# pfkA (ATP-dependent 6-phosphofructokinase) in Yersinia pestis

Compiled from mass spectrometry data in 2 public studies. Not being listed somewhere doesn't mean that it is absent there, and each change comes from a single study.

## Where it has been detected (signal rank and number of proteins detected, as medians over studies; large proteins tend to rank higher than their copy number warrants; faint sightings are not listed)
- cultured cells: no. 28 of 1600 (1 study)
- flea proventriculus (Yersinia pestis with Xenopsylla cheopis): no. 250 of 1300 (1 study)

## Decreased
- Yersinia pestis KIM10+ grown in LB broth at 37 °C to mid-exponential phase | hdfR deletion vs wild type, grown at 37 °C | 2× (n=5)